S100A8 (Calcyclin) in Canis lupus

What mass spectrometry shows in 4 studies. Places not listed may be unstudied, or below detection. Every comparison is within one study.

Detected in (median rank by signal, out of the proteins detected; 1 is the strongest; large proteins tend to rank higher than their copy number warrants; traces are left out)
• SI-6 cells (Canis lupus familiaris with Influenza A virus) — no. 30 of 1300 (1 study)

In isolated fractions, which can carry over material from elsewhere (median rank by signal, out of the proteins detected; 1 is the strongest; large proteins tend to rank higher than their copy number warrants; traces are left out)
• dog uterine stromal cells, extracellular vesicles — no. 170 of 2200 (1 study)
• MDCK cells, extracellular vesicles — no. 190 of 780 (1 study)

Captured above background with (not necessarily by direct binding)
• Pals1-APEX2-EGFP (0 min) vs NES-APEX2 control — streptavidin pull-downs of APEX2 proximity-labelled proteins from MDCK-II cells — 4.3× (n=4)